# PA14_18820 (HOASN domain-containing protein) in Pseudomonas aeruginosa

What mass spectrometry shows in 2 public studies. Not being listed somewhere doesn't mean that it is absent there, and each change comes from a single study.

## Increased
* transition to carbon starvation (immediately after switch) vs 48 h nitrogen starvation — Pseudomonas aeruginosa UCBPP-PA14 cells in MOPS minimal medium — 12× (n=4)
* 24 h carbon starvation (after nitrogen starvation) vs 48 h nitrogen starvation — Pseudomonas aeruginosa UCBPP-PA14 cells in MOPS minimal medium — 23× (n=4)
* nutrient-replete growth vs 48 h nitrogen starvation — Pseudomonas aeruginosa UCBPP-PA14 cells in MOPS minimal medium — 34× (n=4)

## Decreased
* SsoPox W263I lactonase vs inactive SsoPox 5A8 — Pseudomonas aeruginosa PA14 cultures — 31× (n=4)
* GcL lactonase vs inactive SsoPox 5A8 — Pseudomonas aeruginosa PA14 cultures — 38× (n=4)
* SsoPox W263I plus GcL lactonases vs inactive SsoPox 5A8 — Pseudomonas aeruginosa PA14 cultures — 27× (n=4)